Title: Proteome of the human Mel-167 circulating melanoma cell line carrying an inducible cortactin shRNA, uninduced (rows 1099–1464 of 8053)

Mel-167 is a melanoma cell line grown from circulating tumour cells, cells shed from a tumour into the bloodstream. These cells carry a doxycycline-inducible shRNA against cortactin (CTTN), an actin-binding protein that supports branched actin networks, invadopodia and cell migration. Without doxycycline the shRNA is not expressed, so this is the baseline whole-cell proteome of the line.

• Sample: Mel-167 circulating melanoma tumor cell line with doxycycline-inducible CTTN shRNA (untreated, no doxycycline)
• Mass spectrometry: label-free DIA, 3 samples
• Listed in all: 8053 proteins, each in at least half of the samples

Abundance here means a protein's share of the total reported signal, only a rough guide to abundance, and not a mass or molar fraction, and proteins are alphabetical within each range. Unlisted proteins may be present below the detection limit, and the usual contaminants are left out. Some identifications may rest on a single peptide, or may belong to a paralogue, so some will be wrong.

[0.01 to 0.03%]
Alanine--tRNA ligase, mitochondrial (AARS2) [Q5JTZ9]; ATP-binding cassette sub-family E member 1 (ABCE1) [P61221]; Acetyl-CoA carboxylase 1 (ACACA) [Q13085]; Acyl-coenzyme A thioesterase 9, mitochondrial (ACOT9) [Q9Y305]; Acetyl-coenzyme A synthetase, cytoplasmic (ACSS2) [Q9NR19]; Alpha-adducin (ADD1) [P35611]; Adenylosuccinate lyase (ADSL) [P30566]; Alkyldihydroxyacetonephosphate synthase, peroxisomal (AGPS) [O00116]; Aminoacyl tRNA synthase complex-interacting multifunctional protein 2 (AIMP2) [Q13155]; Aldehyde dehydrogenase X, mitochondrial (ALDH1B1) [P30837]; Annexin A1 (ANXA1) [P04083]; AP-1 complex subunit gamma-1 (AP1G1) [O43747]; AP-3 complex subunit beta-1 (AP3B1) [O00203]; DCC-interacting protein 13-alpha (APPL1) [Q9UKG1]; ADP-ribosylation factor 6 (ARF6) [P62330]; ADP-ribosylation factor GTPase-activating protein 1 (ARFGAP1) [Q8N6T3]; Rho guanine nucleotide exchange factor 6 (ARHGEF6) [Q15052]; ADP-ribosylation factor-like protein 2 (ARL2) [P36404]; ADP-ribosylation factor-like protein 2-binding protein (ARL2BP) [Q9Y2Y0]; ADP-ribosylation factor-like protein 3 (ARL3) [P36405]; PRA1 family protein 3 (ARL6IP5) [O75915]; LisH domain-containing protein ARMC9 (ARMC9) [Q7Z3E5]; Armadillo repeat-containing X-linked protein 3 (ARMCX3) [Q9UH62]; Ankyrin repeat and SOCS box protein 9 (ASB9) [Q96DX5]; Outer mitochondrial transmembrane helix translocase (ATAD1) [Q8NBU5].
Serine-protein kinase ATM (ATM) [Q13315]; Sarcoplasmic/endoplasmic reticulum calcium ATPase 1 (ATP2A1/ATP2A2) [O14983]; Renin receptor (ATP6AP2) [O75787]; V-type proton ATPase subunit C 1 (ATP6V1C1) [P21283]; Apoptosis regulator BAX (BAX) [Q07812]; Tyrosine-protein kinase BAZ1B (BAZ1B) [Q9UIG0]; Branched-chain alpha-ketoacid dehydrogenase kinase (BCKDK) [O14874]; Biliverdin reductase A (BLVRA) [P53004]; 3'(2'),5'-bisphosphate nucleotidase 1 (BPNT1) [O95861]; Basigin (BSG) [P35613]; Bystin (BYSL) [Q13895]; eIF5-mimic protein 1 (BZW2) [Q9Y6E2]; Chromobox protein homolog 5 (CBX5) [P45973]; Coiled-coil and C2 domain-containing protein 1A (CC2D1A) [Q6P1N0]; Cell division cycle and apoptosis regulator protein 1 (CCAR1) [Q8IX12]; CD2-associated protein (CD2AP) [Q9Y5K6]; Parafibromin (CDC73) [Q6P1J9]; Cyclin-dependent kinase 2 (CDK2) [P24941]; Cyclin-dependent kinase 5 (CDK5) [Q00535]; Centrosome-associated protein CEP250 (CEP250) [Q9BV73]; Choline/ethanolaminephosphotransferase 1 (CEPT1) [Q9Y6K0]; Chromosome alignment-maintaining phosphoprotein 1 (CHAMP1) [Q96JM3]; Charged multivesicular body protein 2b (CHMP2B) [Q9UQN3]; CDGSH iron-sulfur domain-containing protein 2 (CISD2) [Q8N5K1]; Cyclin-dependent kinases regulatory subunit 1 (CKS1B) [P61024].
H(+)/Cl(-) exchange transporter 7 (CLCN7) [P51798]; Mitochondrial disaggregase (CLPB) [Q9H078]; ATP-dependent Clp protease proteolytic subunit, mitochondrial (CLPP) [Q16740]; ATP-dependent clpX-like chaperone, mitochondrial (CLPX) [O76031]; Clustered mitochondria protein homolog (CLUH) [O75153]; CCR4-NOT transcription complex subunit 1 (CNOT1) [A5YKK6]; Protein canopy homolog 3 (CNPY3) [Q9BT09]; Cytochrome c oxidase assembly factor 3 homolog, mitochondrial (COA3) [Q9Y2R0]; Coronin-2B (CORO2B) [Q9UQ03]; Coactosin-like protein (COTL1) [Q14019]; Oxygen-dependent coproporphyrinogen-III oxidase, mitochondrial (CPOX) [P36551]; Catenin beta-1 (CTNNB1) [P35222]; Cathepsin D (CTSD) [P07339]; Procathepsin L (CTSL) [P07711]; Cullin-2 (CUL2) [Q13617]; Cullin-4A (CUL4A) [Q13619]; Cytoglobin (CYGB) [Q8WWM9]; CXXC motif containing zinc binding protein (CZIB) [Q9NWV4]; m7GpppX diphosphatase (DCPS) [Q96C86]; dCTP pyrophosphatase 1 (DCTPP1) [Q9H773]; ATP-dependent RNA helicase DDX19A (DDX19A) [Q9NUU7]; ATP-dependent RNA helicase DDX42 (DDX42) [Q86XP3]; Deoxyribose-phosphate aldolase (DERA) [Q9Y315]; Derlin-1 (DERL1) [Q9BUN8]; Dihydroorotate dehydrogenase (quinone), mitochondrial (DHODH) [Q02127].
Endoribonuclease Dicer (DICER1) [Q9UPY3]; H/ACA ribonucleoprotein complex subunit DKC1 (DKC1) [O60832]; DnaJ homolog subfamily A member 1 (DNAJA1) [P31689]; DnaJ homolog subfamily C member 13 (DNAJC13) [O75165]; Mitochondrial import inner membrane translocase subunit TIM14 (DNAJC19) [Q96DA6]; Dihydropyrimidinase-related protein 2 (DPYSL2) [Q16555]; Dihydropyrimidinase-related protein 3 (DPYSL3) [Q14195]; Cytoplasmic dynein 1 light intermediate chain 1 (DYNC1LI1) [Q9Y6G9]; Elongation factor 1-alpha 1 (EEF1A1/EEF1A1P5) [P68104]; Egl nine homolog 1 (EGLN1) [Q9GZT9]; EH domain-containing protein 1 (EHD1/EHD3) [Q9H4M9]; Eukaryotic translation initiation factor 3 subunit I (EIF3I) [Q13347]; Eukaryotic translation initiation factor 3 subunit L (EIF3L) [Q9Y262]; Eukaryotic translation initiation factor 3 subunit M (EIF3M) [Q7L2H7]; Eukaryotic translation initiation factor 5A-1 (EIF5A) [P63241]; Eukaryotic translation initiation factor 5B (EIF5B) [O60841]; Elongin-C (ELOC) [Q15369]; Protein enabled homolog (ENAH) [Q8N8S7]; Endoglin (ENG) [P17813]; Enolase-phosphatase E1 (ENOPH1) [Q9UHY7]; Enhancer of rudimentary homolog (ERH) [P84090]; Endoplasmic reticulum metallopeptidase 1 (ERMP1) [Q7Z2K6]; ERO1-like protein beta (ERO1B/ERO1A) [Q86YB8]; RNA-binding protein EWS (EWSR1) [Q01844]; Acyl-CoA (8-3)-desaturase (FADS1) [O60427].
Acyl-CoA 6-desaturase (FADS2) [O95864]; Constitutive coactivator of PPAR-gamma-like protein 1 (FAM120A) [Q9NZB2]; Protein FAM98B (FAM98B) [Q52LJ0]; Phenylalanine--tRNA ligase beta subunit (FARSB) [Q9NSD9]; Bis(5'-adenosyl)-triphosphatase (FHIT) [P49789]; Mitochondrial fission 1 protein (FIS1) [Q9Y3D6]; RNA-binding protein FXR1 (FXR1) [P51114]; Large ribosomal subunit protein mL64 (GADD45GIP1) [Q8TAE8]; UDP-glucose 4-epimerase (GALE) [Q14376]; Galactose mutarotase (GALM) [Q96C23]; GTPase-activating protein and VPS9 domain-containing protein 1 (GAPVD1) [Q14C86]; Glutamine amidotransferase-like class 1 domain-containing protein 3, mitochondrial (GATD3) [P0DPI2]; Vitamin K-dependent gamma-carboxylase (GGCX) [P38435]; Growth hormone-inducible transmembrane protein (GHITM) [Q9H3K2]; GRB10-interacting GYF protein 2 (GIGYF2) [Q6Y7W6]; ARF GTPase-activating protein GIT2 (GIT2) [Q14161]; Glutaminase kidney isoform, mitochondrial (GLS) [O94925]; Glutamate dehydrogenase 1, mitochondrial (GLUD1/GLUD2) [P00367]; Guanine nucleotide-binding protein subunit beta-4 (GNB4) [Q9HAV0]; Guanine nucleotide-binding protein-like 3 (GNL3) [Q9BVP2]; Golgin subfamily A member 2 (GOLGA2) [Q08379]; Glutathione peroxidase 1 (GPX1) [P07203]; Glyoxylate reductase/hydroxypyruvate reductase (GRHPR) [Q9UBQ7]; Eukaryotic peptide chain release factor GTP-binding subunit ERF3B (GSPT2) [Q8IYD1]; Glutathione S-transferase Mu 3 (GSTM3) [P21266].
Glycogen [starch] synthase, muscle (GYS1) [P13807]; Holocytochrome c-type synthase (HCCS) [P53701]; Haloacid dehalogenase-like hydrolase domain-containing 5 (HDHD5) [Q9BXW7]; HEAT repeat-containing protein 1 (HEATR1) [Q9H583]; Protein Hikeshi (HIKESHI) [Q53FT3]; Heterogeneous nuclear ribonucleoprotein F (HNRNPF) [P52597]; Heterogeneous nuclear ribonucleoprotein H3 (HNRNPH3) [P31942]; Heat shock factor-binding protein 1 (HSBP1) [O75506]; 3-hydroxyacyl-CoA dehydrogenase type-2 (HSD17B10) [Q99714]; Putative heat shock protein HSP 90-alpha A4 (HSP90AA4P) [Q58FG1]; Heat shock 70 kDa protein 14 (HSPA14) [Q0VDF9]; Insulin-degrading enzyme (IDE) [P14735]; Immunoglobulin superfamily member 8 (IGSF8) [Q969P0]; Protein Red (IK) [Q13123]; Inosine-5'-monophosphate dehydrogenase 1 (IMPDH1) [P20839]; Inositol polyphosphate 1-phosphatase (INPP1) [P49441]; Importin-9 (IPO9) [Q96P70]; Iron-sulfur cluster assembly 2 homolog, mitochondrial (ISCA2) [Q86U28]; Integrin beta-1 (ITGB1) [P05556]; Kinesin-like protein KIF2A (KIF2A) [O00139]; KRR1 small subunit processome component homolog (KRR1) [Q13601]; Delta(14)-sterol reductase LBR (LBR) [Q14739]; LIM and senescent cell antigen-like-containing domain protein 1 (LIMS1) [P48059]; Lysophospholipid acyltransferase LPCAT4 (LPCAT4) [Q643R3]; Protein LSM12 (LSM12) [Q3MHD2].
U6 snRNA-associated Sm-like protein LSm2 (LSM2) [Q9Y333]; Leukotriene A-4 hydrolase (LTA4H) [P09960]; Microtubule-actin cross-linking factor 1, isoforms 1/2/3/4/5 (MACF1) [Q9UPN3]; ADP-ribose glycohydrolase MACROD1 (MACROD1) [Q9BQ69]; Melanoma-associated antigen B4 (MAGEB4) [O15481]; Membrane-bound acylglycerophosphatidylinositol O-acyltransferase MBOAT7 (MBOAT7) [Q96N66]; Methylcrotonoyl-CoA carboxylase beta chain, mitochondrial (MCCC2) [Q9HCC0]; Malignant T-cell-amplified sequence 1 (MCTS1) [Q9ULC4]; NAD-dependent malic enzyme, mitochondrial (ME2) [P23368]; Methylated-DNA--protein-cysteine methyltransferase (MGMT) [P16455]; Microphthalmia-associated transcription factor (MITF) [O75030]; Proliferation marker protein Ki-67 (MKI67) [P46013]; Malectin (MLEC) [Q14165]; MOB-like protein phocein (MOB4) [Q9Y3A3]; Mannosyl-oligosaccharide glucosidase (MOGS) [Q13724]; Motile sperm domain-containing protein 2 (MOSPD2) [Q8NHP6]; Mitochondrial pyruvate carrier 2 (MPC2) [O95563]; Large ribosomal subunit protein uL24m (MRPL24) [Q96A35]; Small ribosomal subunit protein mS40 (MRPS18B) [Q9Y676]; Small ribosomal subunit protein mS23 (MRPS23) [Q9Y3D9]; Small ribosomal subunit protein mS27 (MRPS27) [Q92552]; Small ribosomal subunit protein bS1m (MRPS28) [Q9Y2Q9]; DNA mismatch repair protein Msh6 (MSH6) [P52701]; Mitochondrial carrier homolog 2 (MTCH2) [Q9Y6C9]; Mitochondrial fission process protein 1 (MTFP1) [Q9UDX5].
Mevalonate kinase (MVK) [Q03426]; Myelin expression factor 2 (MYEF2) [Q9P2K5]; Unconventional myosin-Ib (MYO1B) [O43795]; Unconventional myosin-Ic (MYO1C) [O00159]; Unconventional myosin-Vc (MYO5C/MYO5B/MYO5A) [Q9NQX4]; N-alpha-acetyltransferase 15, NatA auxiliary subunit (NAA15) [Q9BXJ9]; Nucleus accumbens-associated protein 1 (NACC1) [Q96RE7]; Nucleosome assembly protein 1-like 4 (NAP1L4) [Q99733]; Nuclear autoantigenic sperm protein (NASP) [P49321]; Condensin complex subunit 1 (NCAPD2) [Q15021]; SH2/SH3 adapter protein NCK1 (NCK1) [P16333]; Cytoplasmic protein NCK2 (NCK2) [O43639]; BOS complex subunit NCLN (NCLN) [Q969V3]; Protein NDRG1 (NDRG1) [Q92597]; NADH dehydrogenase [ubiquinone] 1 alpha subcomplex subunit 9, mitochondrial (NDUFA9) [Q16795]; NADH dehydrogenase [ubiquinone] 1 beta subcomplex subunit 6 (NDUFB6) [O95139]; Nuclear transcription factor Y subunit gamma (NFYC) [Q13952]; Nucleolar protein 56 (NOP56) [O00567]; 5'-nucleotidase domain-containing protein 1 (NT5DC1) [Q5TFE4]; NudC domain-containing protein 2 (NUDCD2) [Q8WVJ2]; Diphosphoinositol polyphosphate phosphohydrolase 2 (NUDT4) [Q9NZJ9]; Nuclear mitotic apparatus protein 1 (NUMA1) [Q14980]; Nuclear pore complex protein Nup214 (NUP214) [P35658]; Ornithine aminotransferase, mitochondrial (OAT) [P04181]; Obg-like ATPase 1 (OLA1) [Q9NTK5].
Prolyl 3-hydroxylase 2 (P3H2) [Q8IVL5]; Prolyl 4-hydroxylase subunit alpha-2 (P4HA2) [O15460]; Membrane progestin receptor alpha (PAQR7) [Q86WK9]; Protein PBDC1 (PBDC1) [Q9BVG4]; Protein-L-isoaspartate(D-aspartate) O-methyltransferase (PCMT1) [P22061]; Ethanolamine-phosphate cytidylyltransferase (PCYT2) [Q99447]; Programmed cell death protein 10 (PDCD10) [Q9BUL8]; Programmed cell death protein 5 (PDCD5) [O14737]; 2',5'-phosphodiesterase 12 (PDE12) [Q6L8Q7]; [Pyruvate dehydrogenase (acetyl-transferring)] kinase isozyme 1, mitochondrial (PDK1) [Q15118]; Pyruvate dehydrogenase phosphatase regulatory subunit, mitochondrial (PDPR) [Q8NCN5]; Sister chromatid cohesion protein PDS5 homolog B (PDS5B) [Q9NTI5]; Pyridoxal-dependent decarboxylase domain-containing protein 1 (PDXDC1) [Q6P996]; Peflin (PEF1) [Q9UBV8]; Proline-, glutamic acid- and leucine-rich protein 1 (PELP1) [Q8IZL8]; Phosphoribosylformylglycinamidine synthase (PFAS) [O15067]; Prefoldin subunit 4 (PFDN4) [Q9NQP4]; Profilin-2 (PFN2) [P35080]; Serine/threonine-protein phosphatase PGAM5, mitochondrial (PGAM5) [Q96HS1]; Phosphopentomutase (PGM2) [Q96G03]; Polyhomeotic-like protein 2 (PHC2/PHC3) [Q8IXK0]; Phosphatidylinositol 4-phosphate 3-kinase C2 domain-containing subunit alpha (PIK3C2A) [O00443]; Peptidyl-prolyl cis-trans isomerase NIMA-interacting 4 (PIN4) [Q9Y237]; Phospholipase A-2-activating protein (PLAA) [Q9Y263]; Perilipin-3 (PLIN3) [O60664].
Bifunctional polynucleotide phosphatase/kinase (PNKP) [Q96T60]; DNA-directed RNA polymerase II subunit RPB2 (POLR2B) [P30876]; DNA-directed RNA polymerase II subunit RPB11-a (POLR2J) [P52435]; Inositol hexakisphosphate and diphosphoinositol-pentakisphosphate kinase 2 (PPIP5K2) [O43314]; Serine/threonine-protein phosphatase PP1-beta catalytic subunit (PPP1CB) [P62140]; Serine/threonine-protein phosphatase 2A 55 kDa regulatory subunit B alpha isoform (PPP2R2A) [P63151]; Protein phosphatase 3 catalytic subunit alpha (PPP3CA) [Q08209]; Serine/threonine-protein phosphatase 4 catalytic subunit (PPP4C) [P60510]; PRA1 family protein 2 (PRAF2) [O60831]; Serine/threonine-protein kinase PRP4 homolog (PRP4K) [Q13523]; U4/U6 small nuclear ribonucleoprotein Prp3 (PRPF3) [O43395]; U4/U6 small nuclear ribonucleoprotein Prp4 (PRPF4) [O43172]; Ribose-phosphate pyrophosphokinase 2 (PRPS2) [P11908]; Proteasome subunit alpha type-3 (PSMA3) [P25788]; Proteasome subunit beta type-5 (PSMB5) [P28074]; 26S proteasome regulatory subunit 8 (PSMC5) [P62195]; 26S proteasome non-ATPase regulatory subunit 12 (PSMD12) [O00232]; 26S proteasome non-ATPase regulatory subunit 5 (PSMD5) [Q16401]; Serine/threonine-protein phosphatase 2A activator (PTPA) [Q15257]; Poly(U)-binding-splicing factor PUF60 (PUF60) [Q9UHX1]; Transcriptional regulator protein Pur-beta (PURB) [Q96QR8]; Dihydropteridine reductase (QDPR) [P09417]; Nicotinate-nucleotide pyrophosphorylase [carboxylating] (QPRT) [Q15274]; Ras-related protein Rab-13 (RAB13) [P51153]; Ras-related protein Rab-14 (RAB14) [P61106].
Ras-related protein Rab-21 (RAB21) [Q9UL25]; Ras-related protein Rab-32 (RAB32) [Q13637]; Rab3 GTPase-activating protein non-catalytic subunit (RAB3GAP2) [Q9H2M9]; Rab-like protein 6 (RABL6) [Q3YEC7]; Double-strand-break repair protein rad21 homolog (RAD21) [O60216]; RNA-binding protein 12 (RBM12) [Q9NTZ6]; RNA-binding protein 14 (RBM14) [Q96PK6]; RNA-binding protein 25 (RBM25) [P49756]; RNA-binding protein 26 (RBM26) [Q5T8P6]; RNA-binding protein 28 (RBM28) [Q9NW13]; Reticulophagy regulator 1 (RETREG1) [Q9H6L5]; All-trans-retinol 13,14-reductase (RETSAT) [Q6NUM9]; Replication factor C subunit 5 (RFC5) [P40937]; Mitochondrial Rho GTPase 2 (RHOT2) [Q8IXI1]; Regulator of microtubule dynamics protein 1 (RMDN1) [Q96DB5]; E3 ubiquitin-protein ligase BRE1A (RNF20) [Q5VTR2]; E3 ubiquitin-protein ligase BRE1B (RNF40) [O75150]; RNA-binding protein RO60 (RO60) [P10155]; Large ribosomal subunit protein uL16 (RPL10) [P27635]; Small ribosomal subunit protein uS13 (RPS18) [P62269]; Small ribosomal subunit protein uS10 (RPS20) [P60866]; Small ribosomal subunit protein eS4, Y isoform 1 (RPS4Y1/RPS4Y2) [P22090]; RRP15-like protein (RRP15) [Q9Y3B9]; Probable ribosome biogenesis protein RLP24 (RSL24D1) [Q9UHA3]; Ras suppressor protein 1 (RSU1) [Q15404].
RNA polymerase-associated protein RTF1 homolog (RTF1) [Q92541]; Reticulon-4 (RTN4) [Q9NQC3]; RNA transcription, translation and transport factor protein (RTRAF) [Q9Y224]; Protein S100-A13 (S100A13) [Q99584]; Protein S100-B (S100B) [P04271]; NAD(+) hydrolase SARM1 (SARM1) [Q6SZW1]; Spliceosome associated factor 3, U4/U6 recycling protein (SART3) [Q15020]; Secretory carrier-associated membrane protein 4 (SCAMP4) [Q969E2]; Lysosome membrane protein 2 (SCARB2) [Q14108]; Sterol carrier protein 2 (SCP2) [P22307]; Protein SDA1 homolog (SDAD1) [Q9NVU7]; SEC23-interacting protein (SEC23IP) [Q9Y6Y8]; Protein transport protein Sec31A (SEC31A) [O94979]; Nucleoporin SEH1 (SEH1L) [Q96EE3]; SH3 domain-binding glutamic acid-rich-like protein 3 (SH3BGRL3) [Q9H299]; Endophilin-A2 (SH3GL1) [Q99961]; SHC-transforming protein 1 (SHC1) [P29353]; Superkiller complex protein 2 (SKIC2) [Q15477]; Superkiller complex protein 3 (SKIC3) [Q6PGP7]; Electrogenic aspartate/glutamate antiporter SLC25A13, mitochondrial (SLC25A13) [Q9UJS0]; ADP/ATP translocase 3 (SLC25A6) [P12236]; Choline transporter-like protein 1 (SLC44A1) [Q8WWI5]; Sodium/hydrogen exchanger 1 (SLC9A1) [P19634]; Mothers against decapentaplegic homolog 3 (SMAD3/SMAD2/SMAD1/…) [P84022]; SWI/SNF-related matrix-associated actin-dependent regulator of chromatin subfamily A member 5 (SMARCA5) [O60264].
SWI/SNF-related matrix-associated actin-dependent regulator of chromatin subfamily B member 1 (SMARCB1) [Q12824]; SWI/SNF complex subunit SMARCC1 (SMARCC1) [Q92922]; Structural maintenance of chromosomes protein 1A (SMC1A) [Q14683]; Synaptosomal-associated protein 23 (SNAP23) [O00161]; Sorting nexin-1 (SNX1) [Q13596]; Maspardin (SPG21) [Q9NZD8]; Spectrin beta chain, non-erythrocytic 2 (SPTBN2/SPTBN1) [O15020]; Translocon-associated protein subunit delta (SSR4) [P51571]; Signal transducer and activator of transcription 1-alpha/beta (STAT1) [P42224]; Dolichyl-diphosphooligosaccharide--protein glycosyltransferase subunit STT3B (STT3B) [Q8TCJ2]; Syntaxin-binding protein 1 (STXBP1) [P61764]; Protein SGT1 homolog (SUGT1) [Q9Y2Z0]; Synemin (SYNM) [O15061]; TGF-beta-activated kinase 1 and MAP3K7-binding protein 1 (TAB1) [Q15750]; Threonine--tRNA ligase, mitochondrial (TARS2) [Q9BW92]; TBC1 domain family member 4 (TBC1D4) [O60343]; FAST kinase domain-containing protein 4 (TBRG4) [Q969Z0]; Transcription elongation factor A protein 1 (TCEA1) [P23193]; Transferrin receptor protein 1 (TFRC) [P02786]; THO complex subunit 6 (THOC6) [Q86W42]; Cytotoxic granule associated RNA binding protein TIA1 (TIA1/TIAL1) [P31483]; Nucleolysin TIAR (TIAL1) [Q01085]; Mitochondrial import inner membrane translocase subunit Tim8 A (TIMM8A) [O60220]; Mitochondrial import inner membrane translocase subunit Tim8 B (TIMM8B) [Q9Y5J9]; Serine/threonine-protein kinase tousled-like 2 (TLK2/TLK1) [Q86UE8].
Transmembrane 9 superfamily member 2 (TM9SF2) [Q99805]; Voltage-gated monoatomic cation channel TMEM109 (TMEM109) [Q9BVC6]; Thioredoxin-related transmembrane protein 2 (TMX2) [Q9Y320]; Transportin-3 (TNPO3) [Q9Y5L0]; Torsin-1A-interacting protein 1 (TOR1AIP1) [Q5JTV8]; Tumor necrosis factor receptor type 1-associated DEATH domain protein (TRADD) [Q15628]; Pachytene checkpoint protein 2 homolog (TRIP13) [Q15645]; Tuberin (TSC2) [P49815]; Translin (TSN) [Q15631]; Tetratricopeptide repeat protein 1 (TTC1) [Q99614]; Tubulin alpha-3E chain (TUBA3E) [Q6PEY2]; Tubulin beta-6 chain (TUBB6) [Q9BUF5]; Gamma-tubulin complex component 3 (TUBGCP3) [Q96CW5]; Twinfilin-1 (TWF1) [Q12792]; Thioredoxin-like protein 1 (TXNL1) [O43396]; NEDD8-activating enzyme E1 catalytic subunit (UBA3) [Q8TBC4]; Ubiquitin-conjugating enzyme E2 K (UBE2K) [P61086]; Ubiquitin-like protein 5 (UBL5) [Q9BZL1]; Uridine-cytidine kinase 2 (UCK2/UCK1) [Q9BZX2]; Ubiquitin recognition factor in ER-associated degradation protein 1 (UFD1) [Q92890]; Protein unc-45 homolog A (UNC45A) [Q9H3U1]; Cytochrome b-c1 complex subunit Rieske, mitochondrial (UQCRFS1) [P47985]; Cytochrome b-c1 complex subunit 6, mitochondrial (UQCRH) [P07919]; Uroporphyrinogen decarboxylase (UROD) [P06132]; General vesicular transport factor p115 (USO1) [O60763].
Ubiquitin carboxyl-terminal hydrolase 15 (USP15) [Q9Y4E8]; Vesicle-associated membrane protein 7 (VAMP7) [P51809]; Vasodilator-stimulated phosphoprotein (VASP) [P50552]; Vitamin K epoxide reductase complex subunit 1-like protein 1 (VKORC1L1) [Q8N0U8]; Vacuolar protein sorting-associated protein 35 (VPS35) [Q96QK1]; Vacuolar protein sorting-associated protein VTA1 homolog (VTA1) [Q9NP79]; von Willebrand factor A domain-containing protein 8 (VWA8) [A3KMH1]; Ribosome biogenesis protein WDR12 (WDR12) [Q9GZL7]; WD repeat-containing protein 3 (WDR3) [Q9UNX4]; Methylosome protein WDR77 (WDR77) [Q9BQA1]; 5'-3' exoribonuclease 2 (XRN2) [Q9H0D6]; Synaptobrevin homolog YKT6 (YKT6) [O15498]; YTH domain-containing family protein 2 (YTHDF2) [Q9Y5A9]; Zinc finger CCCH domain-containing protein 11A (ZC3H11A) [O75152]; Zinc finger CCCH domain-containing protein 15 (ZC3H15) [Q8WU90]; Zinc finger FYVE domain-containing protein 16 (ZFYVE16) [Q7Z3T8].